== BT_3893 – DUF975 family protein, Bacteroides thetaiotaomicron ==

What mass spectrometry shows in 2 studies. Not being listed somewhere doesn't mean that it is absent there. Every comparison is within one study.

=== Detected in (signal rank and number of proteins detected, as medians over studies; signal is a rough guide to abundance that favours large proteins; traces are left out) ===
  cultured cells: no. 950 of 2200 (1 study)

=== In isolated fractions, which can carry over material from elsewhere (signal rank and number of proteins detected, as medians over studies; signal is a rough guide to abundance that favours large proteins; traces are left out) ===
  cultured cells, membranes: no. 240 of 3200 (1 study)

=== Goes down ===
  whole cells of Bacteroides thetaiotaomicron VPI-5482 | BT1221 (G6PDH) deletion vs wild type | 1.9-fold (n=6)